**Rattus norvegicus Tripartite motif-containing 5 (Trim5)**

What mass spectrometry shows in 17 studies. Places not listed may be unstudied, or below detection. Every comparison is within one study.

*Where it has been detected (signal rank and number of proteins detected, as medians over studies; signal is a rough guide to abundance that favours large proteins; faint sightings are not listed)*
• ovary: rank 1400 of 2400 (1 study)
• heart left ventricle: rank 1700 of 3400 (1 study)
• heart: rank 2300 of 5500 (2 studies, 1800 to 2900)
• cardiomyocytes: rank 2400 of 5500 (1 study)
• liver: rank 2600 of 4100 (2 studies, 2500 to 2800)
• NR8383 cells: rank 3200 of 6000 (1 study)
• cultured neuronal cells: rank 3300 of 6300 (1 study)
• primitive heart tube: rank 3900 of 7100 (1 study)
• neurointermediate lobe of pituitary: rank 4100 of 7400 (2 studies, 3900 to 4300)
• bone marrow mesenchymal stromal cells: rank 4500 of 7300 (1 study)
• INS-1E cells: rank 5300 of 10000 (1 study)
• heart primordium: rank 5000 of 7200 (1 study)

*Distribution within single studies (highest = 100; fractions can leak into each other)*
• fractions of INS-1E cells: nucleus 100, whole 40, membranes 31, cytoplasm 25

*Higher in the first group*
• hippocampus of 8.5-month-old male rats | NHE6 knockout vs wild type | 1.5× (n=7)
• membrane-enriched fraction of rat L6 myoblast cell line differentiated into myotubes | 7-day myotubes vs undifferentiated myoblasts | 1.3× (n=3)
• liver of adult female Wistar rats | pregnancy (day 18 of gestation) vs non-pregnant | 1.9× (n=7)

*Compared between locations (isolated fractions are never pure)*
• Rattus norvegicus INS-1E cells | cytoplasm vs total lysate | 1.8× lower (n=3)
• Rattus norvegicus INS-1E cells | membrane fraction vs total lysate | 1.5× lower (n=3)
• Rattus norvegicus INS-1E cells | nucleus vs total lysate | 2.4× higher (n=3)